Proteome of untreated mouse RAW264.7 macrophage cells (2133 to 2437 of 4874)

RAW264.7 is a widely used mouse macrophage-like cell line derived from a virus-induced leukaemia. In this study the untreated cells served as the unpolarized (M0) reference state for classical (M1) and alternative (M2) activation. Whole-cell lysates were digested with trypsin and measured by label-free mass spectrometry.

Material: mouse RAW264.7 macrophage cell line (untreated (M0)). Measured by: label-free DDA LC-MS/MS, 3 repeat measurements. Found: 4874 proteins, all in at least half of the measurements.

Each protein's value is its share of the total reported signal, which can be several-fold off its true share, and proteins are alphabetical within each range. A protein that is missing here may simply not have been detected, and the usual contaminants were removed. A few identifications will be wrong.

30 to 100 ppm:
- Abcd3, ATP-binding cassette sub-family D member 3 [P55096]
- Acad8, Isobutyryl-CoA dehydrogenase, mitochondrial [Q9D7B6]
- Acy1, Aminoacylase-1 [Q99JW2]
- Adi1, Acireductone dioxygenase [Q99JT9]
- Alg5, Dolichyl-phosphate beta-glucosyltransferase [Q9DB25]
- Ap2s1, AP-2 complex subunit sigma [P62743]
- Apool, MICOS complex subunit Mic27 [Q78IK4]
- Aqr, RNA helicase aquarius [Q8CFQ3]
- Arpp19, cAMP-regulated phosphoprotein 19 [P56212]
- Arsb, Arylsulfatase B [P50429]
- Atp5mf, ATP synthase F(0) complex subunit f, mitochondrial [P56135]
- Atp6ap1, V-type proton ATPase subunit S1 [Q9R1Q9]
- Atp6v1d, V-type proton ATPase subunit D [P57746]
- Avil, Advillin [O88398]
- B4galnt1, Beta-1,4 N-acetylgalactosaminyltransferase 1 [Q09200]
- Babam2, BRISC and BRCA1-A complex member 2 [Q8K3W0]
- Bccip, BRCA2 and CDKN1A-interacting protein [Q9CWI3]
- Bet1l, BET1-like protein [O35153]
- Bphl, Serine hydrolase BPHL [Q8R164]
- Bpnt1, 3'(2'),5'-bisphosphate nucleotidase 1 [Q9Z0S1]
- Brd4, Bromodomain-containing protein 4 [Q9ESU6]
- Brk1, Protein BRICK1 [Q91VR8]
- Camk2d, Calcium/calmodulin-dependent protein kinase type II subunit delta [Q6PHZ2]
- Card9, Caspase recruitment domain-containing protein 9 [A2AIV8]
- Casp3, Caspase-3 [P70677]
- Ccdc25, Coiled-coil domain-containing protein 25 [Q78PG9]
- Cep170, Centrosomal protein of 170 kDa [Q6A065]
- Chmp2a, Charged multivesicular body protein 2a [Q9DB34]
- Chmp5, Charged multivesicular body protein 5 [Q9D7S9]
- Ciao1, Probable cytosolic iron-sulfur protein assembly protein CIAO1 [Q99KN2]
- Clcc1, Chloride channel CLIC-like protein 1 [Q99LI2]
- Clybl, Citramalyl-CoA lyase, mitochondrial [Q8R4N0]
- Cnpy3, Protein canopy homolog 3 [Q9DAU1]
- Commd5, COMM domain-containing protein 5 [Q8R395]
- Cpt2, Carnitine O-palmitoyltransferase 2, mitochondrial [P52825]
- Csnk2a2, Casein kinase II subunit alpha' [O54833]
- Cstf1, Cleavage stimulation factor subunit 1 [Q99LC2]
- Cux1, Homeobox protein cut-like 1 [P53564]
- Czib, CXXC motif containing zinc binding protein [Q8BHG2]
- Ddx41, Probable ATP-dependent RNA helicase DDX41 [Q91VN6]
- Ddx54, ATP-dependent RNA helicase DDX54 [Q8K4L0]
- Dhrsx, Polyprenol dehydrogenase [Q8VBZ0]
- Dis3l2, DIS3-like exonuclease 2 [Q8CI75]
- Dnajc9, DnaJ homolog subfamily C member 9 [Q91WN1]
- Dpp7, Dipeptidyl peptidase 2 [Q9ET22]
- Dpy30, Protein dpy-30 homolog [Q99LT0]
- Dr1, Protein Dr1 [Q91WV0]
- Dtx3l, E3 ubiquitin-protein ligase DTX3L [Q3UIR3]
- Dynll2, Dynein light chain 2, cytoplasmic [Q9D0M5]
- Eif2b2, Translation initiation factor eIF2B subunit beta [Q99LD9]
- Eif4a2, Eukaryotic initiation factor 4A-II [P10630]
- Elp3, Elongator complex protein 3 [Q9CZX0]
- Emc7, Endoplasmic reticulum membrane protein complex subunit 7 [Q9EP72]
- Enpp4, Bis(5'-adenosyl)-triphosphatase enpp4 [Q8BTJ4]
- Exosc5, Exosome complex component RRP46 [Q9CRA8]
- Fads1, Acyl-CoA (8-3)-desaturase [Q920L1]
- Faf1, FAS-associated factor 1 [P54731]
- Fam136a, Protein FAM136A [Q9CR98]
- Fes, Tyrosine-protein kinase Fes/Fps [P16879]
- Fip1l1, Pre-mRNA 3'-end-processing factor FIP1 [Q9D824]
- Fis1, Mitochondrial fission 1 protein [Q9CQ92]
- Gaa, Lysosomal alpha-glucosidase [P70699]
- Gak, Cyclin-G-associated kinase [Q99KY4]
- Gga1, ADP-ribosylation factor-binding protein GGA1 [Q8R0H9]
- Gigyf2, GRB10-interacting GYF protein 2 [Q6Y7W8]
- Gm2a, Ganglioside GM2 activator [Q60648]
- Gmds, GDP-mannose 4,6 dehydratase [Q8K0C9]
- Gmppa, Mannose-1-phosphate guanylyltransferase regulatory subunit alpha [Q922H4]
- Gnas, Guanine nucleotide-binding protein G(s) subunit alpha isoforms short [P63094]
- Gng12, Guanine nucleotide-binding protein G(I)/G(S)/G(O) subunit gamma-12 [Q9DAS9]
- Gnl1, Guanine nucleotide-binding protein-like 1 [P36916]
- Gpaa1, GPI-anchor transamidase component GPAA1 [Q9WTK3]
- Gpkow, G-patch domain and KOW motifs-containing protein [Q56A08]
- Grwd1, Glutamate-rich WD repeat-containing protein 1 [Q810D6]
- Gtf3c2, General transcription factor 3C polypeptide 2 [Q8BL74]
- Hebp1, Heme-binding protein 1 [Q9R257]
- Hypk, Huntingtin-interacting protein K [Q9CR41]
- Iah1, Isoamyl acetate-hydrolyzing esterase 1 homolog [Q9DB29]
- Irag2, Inositol 1,4,5-triphosphate receptor associated 2 [Q60664]
- Iscu, Iron-sulfur cluster assembly enzyme ISCU [Q9D7P6]
- Isg15, Ubiquitin-like protein ISG15 [Q64339]
- Isg20l2, Interferon-stimulated 20 kDa exonuclease-like 2 [Q3U1G5]
- Ist1, IST1 homolog [Q9CX00]
- Iws1, Protein IWS1 homolog [Q8C1D8]
- Kif11, Kinesin-like protein KIF11 [Q6P9P6]
- Krt8, Keratin, type II cytoskeletal 8 [P11679]
- Lig3, DNA ligase 3 [P97386]
- Lrba, Lipopolysaccharide-responsive and beige-like anchor protein [Q9ESE1]
- Lsm6, U6 snRNA-associated Sm-like protein LSm6 [P62313]
- Lzic, Protein LZIC [Q8K3C3]
- Man2c1, Alpha-mannosidase 2C1 [Q91W89]
- Mavs, Mitochondrial antiviral-signaling protein [Q8VCF0]
- Mccc2, Methylcrotonoyl-CoA carboxylase beta chain, mitochondrial [Q3ULD5]
- Mgat2, Alpha-1,6-mannosyl-glycoprotein 2-beta-N-acetylglucosaminyltransferase [Q921V5]
- Mix23, Protein MIX23 [Q8R3Q6]
- Mms19, MMS19 nucleotide excision repair protein homolog [Q9D071]
- Morc2a, ATPase MORC2A [Q69ZX6]
- Mrpl1, Large ribosomal subunit protein uL1m [Q99N96]
- Mrpl11, Large ribosomal subunit protein uL11m [Q9CQF0]
- Mrps26, Small ribosomal subunit protein mS26 [Q80ZS3]
- Mrps7, Small ribosomal subunit protein uS7m [Q80X85]
- Mrps9, Small ribosomal subunit protein uS9m [Q9D7N3]
- Msto1, Protein misato homolog 1 [Q2YDW2]
- Mta1, Metastasis-associated protein MTA1 [Q8K4B0]
- Mtco1, Cytochrome c oxidase subunit 1 [P00397]
- Mtss1, Protein MTSS 1 [Q8R1S4]
- Nagpa, N-acetylglucosamine-1-phosphodiester alpha-N-acetylglucosaminidase [Q8BJ48]
- Ncapd3, Condensin-2 complex subunit D3 [Q6ZQK0]
- Ncapg2, Condensin-2 complex subunit G2 [Q6DFV1]
- Ndufa5, NADH dehydrogenase [ubiquinone] 1 alpha subcomplex subunit 5 [Q9CPP6]
- Ndufs4, NADH dehydrogenase [ubiquinone] iron-sulfur protein 4, mitochondrial [Q9CXZ1]
- Nfu1, NFU1 iron-sulfur cluster scaffold homolog, mitochondrial [Q9QZ23]
- Nherf1, Na(+)/H(+) exchange regulatory cofactor NHE-RF1 [P70441]
- Nol11, Nucleolar protein 11 [Q8BJW5]
- Npc1, NPC intracellular cholesterol transporter 1 [O35604]
- Npm3, Nucleoplasmin-3 [Q9CPP0]
- Nras, GTPase NRas [P08556]
- Nsa2, Ribosome biogenesis protein NSA2 homolog [Q9CR47]
- Nt5c2, Cytosolic purine 5'-nucleotidase [Q3V1L4]
- Nt5c3a, Cytosolic 5'-nucleotidase 3A [Q9D020]
- Nudt2, Bis(5'-nucleosyl)-tetraphosphatase [asymmetrical] [P56380]
- Nup107, Nuclear pore complex protein Nup107 [Q8BH74]
- Nup133, Nuclear pore complex protein Nup133 [Q8R0G9]
- Nup85, Nuclear pore complex protein Nup85 [Q8R480]
- Pafah1b3, Platelet-activating factor acetylhydrolase IB subunit alpha1 [Q61205]
- Parn, Poly(A)-specific ribonuclease PARN [Q8VDG3]
- Pcm1, Pericentriolar material 1 protein [Q9R0L6]
- Pde12, 2',5'-phosphodiesterase 12 [Q3TIU4]
- Pde2a, cGMP-dependent 3',5'-cyclic phosphodiesterase [Q922S4]
- Pdhx, Pyruvate dehydrogenase protein X component, mitochondrial [Q8BKZ9]
- Pea15, Astrocytic phosphoprotein PEA-15 [Q62048]
- Pgam5, Serine/threonine-protein phosphatase PGAM5, mitochondrial [Q8BX10]
- Pgm3, Phosphoacetylglucosamine mutase [Q9CYR6]
- Pgp, Glycerol-3-phosphate phosphatase [Q8CHP8]
- Phf6, PHD finger protein 6 [Q9D4J7]
- Pin4, Peptidyl-prolyl cis-trans isomerase NIMA-interacting 4 [Q9CWW6]
- Pip4p1, Type 1 phosphatidylinositol 4,5-bisphosphate 4-phosphatase [Q3TWL2]
- Pold2, DNA polymerase delta subunit 2 [O35654]
- Polr2h, DNA-directed RNA polymerases I, II, and III subunit RPABC3 [Q923G2]
- Ppa2, Inorganic pyrophosphatase 2, mitochondrial [Q91VM9]
- Ppih, Peptidyl-prolyl cis-trans isomerase H [Q9D868]
- Ppil2, RING-type E3 ubiquitin-protein ligase PPIL2 [Q9D787]
- Ppp3ca, Protein phosphatase 3 catalytic subunit alpha [P63328]
- Ppp6c, Serine/threonine-protein phosphatase 6 catalytic subunit [Q9CQR6]
- Prkaa1, 5'-AMP-activated protein kinase catalytic subunit alpha-1 [Q5EG47]
- Pstpip2, Proline-serine-threonine phosphatase-interacting protein 2 [Q99M15]
- Ptgs1, Prostaglandin G/H synthase 1 [P22437]
- Ptprj, Receptor-type tyrosine-protein phosphatase eta [Q64455]
- Q9D937, Uncharacterized protein C11orf98 homolog
- Rae1, mRNA export factor [Q8C570]
- Rbm15, RNA-binding protein 15 [Q0VBL3]
- Rel, Proto-oncogene c-Rel [P15307]
- Rfc1, Replication factor C subunit 1 [P35601]
- Rhoc, Rho-related GTP-binding protein RhoC [Q62159]
- Rhot1, Mitochondrial Rho GTPase 1 [Q8BG51]
- Rpusd2, Pseudouridylate synthase RPUSD2 [Q149F1]
- RtcA, RNA 3'-terminal phosphate cyclase [Q9D7H3]
- Sart1, U4/U6.U5 tri-snRNP-associated protein 1 [Q9Z315]
- Sel1l, Protein sel-1 homolog 1 [Q9Z2G6]
- Senp3, Sentrin-specific protease 3 [Q9EP97]
- Setd3, Actin-histidine N-methyltransferase [Q91WC0]
- Sgta, Small glutamine-rich tetratricopeptide repeat-containing protein alpha [Q8BJU0]
- Sh3pxd2b, SH3 and PX domain-containing protein 2B [A2AAY5]
- Slc12a4, Solute carrier family 12 member 4 [Q9JIS8]
- Slc16a3, Monocarboxylate transporter 4 [P57787]
- Slc25a22, Mitochondrial glutamate carrier 1 [Q9D6M3]
- Slc37a2, Glucose-6-phosphate exchanger SLC37A2 [Q9WU81]
- Slc38a1, Sodium-coupled neutral amino acid symporter 1 [Q8K2P7]
- Slc39a7, Zinc transporter SLC39A7 [Q31125]
- Smarcad1, SWI/SNF-related matrix-associated actin-dependent regulator of chromatin subfamily A containing DEAD/H box 1 [Q04692]
- Snap23, Synaptosomal-associated protein 23 [O09044]
- Snrpb2, U2 small nuclear ribonucleoprotein B'' [Q9CQI7]
- Specc1, Cytospin-B [Q5SXY1]
- Stk38, Serine/threonine-protein kinase 38 [Q91VJ4]
- Stk4, Serine/threonine-protein kinase 4 [Q9JI11]
- Sumo1, Small ubiquitin-related modifier 1 [P63166]
- Suz12, Polycomb protein Suz12 [Q80U70]
- Tex10, Testis-expressed protein 10 [Q3URQ0]
- Tra2a, Transformer-2 protein homolog alpha [Q6PFR5]
- Tradd, Tumor necrosis factor receptor type 1-associated DEATH domain protein [Q3U0V2]
- Trappc1, Trafficking protein particle complex subunit 1 [Q5NCF2]
- Trappc3, Trafficking protein particle complex subunit 3 [O55013]
- Trim33, E3 ubiquitin-protein ligase TRIM33 [Q99PP7]
- Trmt1, tRNA (guanine(26)-N(2))-dimethyltransferase [Q3TX08]
- Trmt1l, tRNA (guanine(27)-N(2))-dimethyltransferase [A2RSY6]
- Tsnax, Translin-associated protein X [Q9QZE7]
- Txnip, Thioredoxin-interacting protein [Q8BG60]
- Txnrd2, Thioredoxin reductase 2, mitochondrial [Q9JLT4]
- Uba3, NEDD8-activating enzyme E1 catalytic subunit [Q8C878]
- Ube2z, Ubiquitin-conjugating enzyme E2 Z [Q3UE37]
- Ublcp1, Ubiquitin-like domain-containing CTD phosphatase 1 [Q8BGR9]
- Ubr2, E3 ubiquitin-protein ligase UBR2 [Q6WKZ8]
- Ufsp2, Ufm1-specific protease 2 [Q99K23]
- Utp15, U3 small nucleolar RNA-associated protein 15 homolog [Q8C7V3]
- Utp18, U3 small nucleolar RNA-associated protein 18 homolog [Q5SSI6]
- Utp4, U3 small nucleolar RNA-associated protein 4 homolog [Q8R2N2]
- Vps52, Vacuolar protein sorting-associated protein 52 homolog [Q8C754]
- Vps53, Vacuolar protein sorting-associated protein 53 homolog [Q8CCB4]
- Wdhd1, WD repeat and HMG-box DNA-binding protein 1 [P59328]
- Wdr11, WD repeat-containing protein 11 [Q8K1X1]
- Wdr18, WD repeat-containing protein 18 [Q4VBE8]
- Wdr75, WD repeat-containing protein 75 [Q3U821]
- Xab2, Pre-mRNA-splicing factor SYF1 [Q9DCD2]
- Xrcc1, DNA repair protein XRCC1 [Q60596]
- Xrn1, 5'-3' exoribonuclease 1 [P97789]
- Yy1, Transcriptional repressor protein YY1 [Q00899]
- Zc3h11a, Zinc finger CCCH domain-containing protein 11A [Q6NZF1]
- Zc3h13, Zinc finger CCCH domain-containing protein 13 [E9Q784]
- Zfpl1, Zinc finger protein-like 1 [Q9DB43]
- Znrd2, Protein ZNRD2 [P56873]

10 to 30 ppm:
- Abhd12, Lysophosphatidylserine lipase ABHD12 [Q99LR1]
- Acbd3, Golgi resident protein GCP60 [Q8BMP6]
- Add1, Alpha-adducin [Q9QYC0]
- Adprs, ADP-ribosylhydrolase ARH3 [Q8CG72]
- Akr7a2, Aflatoxin B1 aldehyde reductase member 2 [Q8CG76]
- Ampd3, AMP deaminase 3 [O08739]
- Ap1s1, AP-1 complex subunit sigma-1A [P61967]
- Arhgap25, Rho GTPase-activating protein 25 [Q8BYW1]
- Arl1, ADP-ribosylation factor-like protein 1 [P61211]
- Arl3, ADP-ribosylation factor-like protein 3 [Q9WUL7]
- Brcc3, Lys-63-specific deubiquitinase BRCC36 [P46737]
- Clasp2, CLIP-associating protein 2 [Q8BRT1]
- Clptm1, Putative lipid scramblase CLPTM1 [Q8VBZ3]
- Cmpk2, UMP-CMP kinase 2, mitochondrial [Q3U5Q7]
- Cmss1, Protein CMSS1 [Q9CZT6]
- Cops7a, COP9 signalosome complex subunit 7a [Q9CZ04]
- Creg1, Protein CREG1 [O88668]
- Crnkl1, Crooked neck-like protein 1 [P63154]
- Dera, Deoxyribose-phosphate aldolase [Q91YP3]
- Dhdh, Trans-1,2-dihydrobenzene-1,2-diol dehydrogenase [Q9DBB8]
- Dhx29, ATP-dependent RNA helicase DHX29 [Q6PGC1]
- Dhx36, ATP-dependent DNA/RNA helicase DHX36 [Q8VHK9]
- Dnajc11, DnaJ homolog subfamily C member 11 [Q5U458]
- Dnase2, Deoxyribonuclease-2-alpha [P56542]
- Dohh, Deoxyhypusine hydroxylase [Q99LN9]
- Eny2, Transcription and mRNA export factor ENY2 [Q9JIX0]
- Epb41, Protein 4.1 [P48193]
- Esf1, ESF1 homolog [Q3V1V3]
- Exoc3, Exocyst complex component 3 [Q6KAR6]
- Far1, Fatty acyl-CoA reductase 1 [Q922J9]
- Fgr, Tyrosine-protein kinase Fgr [P14234]
- Gabarapl2, Gamma-aminobutyric acid receptor-associated protein-like 2 [P60521]
- Gipc1, PDZ domain-containing protein GIPC1 [Q9Z0G0]
- Gltp, Glycolipid transfer protein [Q9JL62]
- Gsk3b, Glycogen synthase kinase-3 beta [Q9WV60]
- Hadh, Hydroxyacyl-coenzyme A dehydrogenase, mitochondrial [Q61425]
- Hccs, Holocytochrome c-type synthase [P53702]
- Hspa4l, Heat shock 70 kDa protein 4L [P48722]
- Icam1, Intercellular adhesion molecule 1 [P13597]
- Ints1, Integrator complex subunit 1 [Q6P4S8]
- Kif15, Kinesin-like protein KIF15 [Q6P9L6]
- Lancl2, LanC-like protein 2 [Q9JJK2]
- Las1l, Ribosomal biogenesis protein LAS1L [A2BE28]
- Lsg1, Large subunit GTPase 1 homolog [Q3UM18]
- Lsm3, U6 snRNA-associated Sm-like protein LSm3 [P62311]
- Lyar, Cell growth-regulating nucleolar protein [Q08288]
- Magt1, Dolichyl-diphosphooligosaccharide--protein glycosyltransferase subunit MAGT1 [Q9CQY5]
- Mfge8, Lactadherin [P21956]
- Mrps24, Small ribosomal subunit protein uS3m [Q9CQV5]
- Msmo1, Methylsterol monooxygenase 1 [Q9CRA4]
- Myadm, Myeloid-associated differentiation marker [O35682]
- Ncstn, Nicastrin [P57716]
- Ndufa11, NADH dehydrogenase [ubiquinone] 1 alpha subcomplex subunit 11 [Q9D8B4]
- Nisch, Nischarin [Q80TM9]
- Nup35, Nucleoporin NUP35 [Q8R4R6]
- Ogfr, Opioid growth factor receptor [Q99PG2]
- Parp10, Protein mono-ADP-ribosyltransferase PARP10 [Q8CIE4]
- Pigs, GPI-anchor transamidase component PIGS [Q6PD26]
- Pml, Protein PML [Q60953]
- Pmvk, Phosphomevalonate kinase [Q9D1G2]
- Poldip2, Polymerase delta-interacting protein 2 [Q91VA6]
- Ppan, Suppressor of SWI4 1 homolog [Q91YU8]
- Ppig, Peptidyl-prolyl cis-trans isomerase G [A2AR02]
- Ppp1r14b, Protein phosphatase 1 regulatory subunit 14B [Q62084]
- Ppp4r2, Serine/threonine-protein phosphatase 4 regulatory subunit 2 [Q0VGB7]
- Prrc2a, Protein PRRC2A [Q7TSC1]
- Psmg3, Proteasome assembly chaperone 3 [Q9CZH3]
- Ptgr3, Prostaglandin reductase-3 [Q8BGC4]
- Ptpn7, Tyrosine-protein phosphatase non-receptor type 7 [Q8BUM3]
- Ptpra, Receptor-type tyrosine-protein phosphatase alpha [P18052]
- Rabep2, Rab GTPase-binding effector protein 2 [Q91WG2]
- Rala, Ras-related protein Ral-A [P63321]
- Rif1, Telomere-associated protein RIF1 [Q6PR54]
- Riox2, Ribosomal oxygenase 2 [Q8CD15]
- RO60, RNA-binding protein Ro60 [O08848]
- Slc25a20, Mitochondrial carnitine/acylcarnitine carrier protein [Q9Z2Z6]
- Stambpl1, AMSH-like protease [Q76N33]
- Strn3, Striatin-3 [Q9ERG2]
- Stxbp3, Syntaxin-binding protein 3 [Q60770]
- Tfip11, Tuftelin-interacting protein 11 [Q9ERA6]
- Timm10, Mitochondrial import inner membrane translocase subunit Tim10 [P62073]
- Tubal3, Tubulin alpha chain-like 3 [Q3UX10]
- Tubb4a, Tubulin beta-4A chain [Q9D6F9]
- Tubg1, Tubulin gamma-1 chain [P83887]
- Tubgcp3, Gamma-tubulin complex component 3 [P58854]
- Ube2q1, Ubiquitin-conjugating enzyme E2 Q1 [Q7TSS2]
- Ubqln4, Ubiquilin-4 [Q99NB8]
- Ufc1, Ubiquitin-fold modifier-conjugating enzyme 1 [Q9CR09]
- Usf2, Upstream stimulatory factor 2 [Q64705]
- Usp24, Ubiquitin carboxyl-terminal hydrolase 24 [B1AY13]
- Vps33a, Vacuolar protein sorting-associated protein 33A [Q9D2N9]
- Vps36, Vacuolar protein-sorting-associated protein 36 [Q91XD6]
- Vps51, Vacuolar protein sorting-associated protein 51 homolog [Q3UVL4]
- Vta1, Vacuolar protein sorting-associated protein VTA1 homolog [Q9CR26]
- Wdr91, WD repeat-containing protein 91 [Q7TMQ7]